Arabidopsis thaliana At3g04010, glucan endo-1,3-beta-D-glucosidase

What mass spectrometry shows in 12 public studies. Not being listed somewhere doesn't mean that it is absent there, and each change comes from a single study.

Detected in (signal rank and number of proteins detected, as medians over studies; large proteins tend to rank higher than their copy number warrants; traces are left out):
- root  rank 860 of 6600 (5 studies, 720 to 2300)
- seedling  rank 3700 of 6300 (3 studies, 2600 to 4100)
- whole plant  rank 4900 of 10000 (1 study)

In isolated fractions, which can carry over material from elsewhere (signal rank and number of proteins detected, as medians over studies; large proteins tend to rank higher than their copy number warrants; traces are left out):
- root, plasma membrane  rank 670 of 4800 (1 study)

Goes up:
- nitrogen starvation vs control with nitrogen, in Arabidopsis thaliana Col-0 plants: 2.8-fold (n=4)
- nitrogen starvation vs control with nitrogen, in atg5 knockout, in Arabidopsis thaliana plants: 9.1-fold (n=4)
- nitrogen starvation vs control with nitrogen, in atg7 knockout, in Arabidopsis thaliana plants: 7-fold (n=4)
- nitrogen starvation vs control with nitrogen, in atg8 nine-gene mutant, in Arabidopsis thaliana plants: 5.1-fold (n=4)

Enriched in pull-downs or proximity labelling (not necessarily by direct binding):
- AHA-labelled click enrichment vs no-AHA control, in click-enriched newly synthesized proteins from Arabidopsis thaliana seedlings: 2.7-fold (n=4)